## ZEAMMB73_Zm00001d036401 Endoplasmin-like protein in Zea mays

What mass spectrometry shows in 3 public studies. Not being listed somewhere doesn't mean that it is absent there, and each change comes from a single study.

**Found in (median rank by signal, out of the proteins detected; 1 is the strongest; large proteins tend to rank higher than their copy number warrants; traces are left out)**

* root (Zea mays with Herbaspirillum seropedicae) | no. 420 of 1000 (1 study)
* leaf | no. 1100 of 1700 (1 study)

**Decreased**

* RuBisCO-depleted leaf extracts of maize inbred B73; drought (10 days) vs well-watered, in inbred B73: 1.7× (n=3)